== LOC100786103 Isocitrate dehydrogenase in Glycine max ==

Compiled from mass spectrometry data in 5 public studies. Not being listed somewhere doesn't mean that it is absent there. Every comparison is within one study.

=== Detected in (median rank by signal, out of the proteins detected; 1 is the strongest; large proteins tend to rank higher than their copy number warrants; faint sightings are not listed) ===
- leaf [#320 of 4500 (2 studies, 170 to 480)]
- root [#490 of 5500 (1 study)]
- seed [#1200 of 3500 (1 study)]
- radicle [#1900 of 3100 (1 study)]